== UGT708D1, UDP-glycosyltransferase 708D1, Glycine max ==

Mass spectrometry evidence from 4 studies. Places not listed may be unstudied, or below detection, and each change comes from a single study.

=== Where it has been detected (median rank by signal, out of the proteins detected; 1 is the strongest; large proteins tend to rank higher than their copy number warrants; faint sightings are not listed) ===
• leaf; no. 1400 of 7200 (1 study)
• root; no. 1700 of 5500 (1 study)
• radicle; no. 1800 of 3100 (1 study)
• alternative protein food; no. 2200 of 4300 (1 study)